== Ptgds (Prostaglandin-H2 D-isomerase) in Rattus norvegicus ==

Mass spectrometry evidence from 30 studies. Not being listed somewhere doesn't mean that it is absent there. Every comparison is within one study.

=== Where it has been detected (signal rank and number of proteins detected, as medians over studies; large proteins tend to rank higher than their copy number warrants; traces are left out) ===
urine: #43 of 1900 (1 study)
cerebrospinal fluid: #54 of 730 (2 studies, 9 to 98)
cochlea: #130 of 2000 (1 study)
cerebral cortex: #780 of 3900 (1 study)
spinal cord: #990 of 4900 (3 studies, 940 to 1600)
cerebellum molecular layer: #1600 of 5100 (1 study)
brain: #1300 of 3200 (5 studies, 1000 to 2300)
nucleus accumbens: #1700 of 5900 (2 studies, 1600 to 1800)
kidney: #2000 of 7300 (3 studies, 1800 to 3200)
medial prefrontal cortex: #1600 of 4500 (1 study)
visual cortex: #1300 of 1900 (1 study)
cerebellar white matter: #2300 of 4900 (1 study)
hippocampus: #2600 of 6400 (4 studies, 1700 to 4000)
neocortex: #2000 of 3300 (1 study)
frontal cortex: #2800 of 5800 (2 studies, 2500 to 3100)
medial amygdala: #2600 of 4500 (1 study)
neurointermediate lobe of pituitary: #5000 of 7400 (2 studies, 4700 to 5300)

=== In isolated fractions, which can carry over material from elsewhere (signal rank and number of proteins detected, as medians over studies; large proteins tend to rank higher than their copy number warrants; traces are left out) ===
brain, synaptic vesicles: #780 of 3200 (1 study)

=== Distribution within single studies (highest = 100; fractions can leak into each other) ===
brain 100, kidney 18

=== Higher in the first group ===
Torin1 vs untreated, wild type — rat RCS chondrosarcoma cells — 2.4x (n=4)
Torin1 vs untreated, Fam134a knockout — rat RCS chondrosarcoma cells — 2.3x (n=4)

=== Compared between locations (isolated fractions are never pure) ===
synaptic vesicle fraction vs synaptosome fraction — Rattus norvegicus brain — 19x higher (n=3)
liver vs brain — Rattus norvegicus — quantified only in brain (n=8, technical repeats)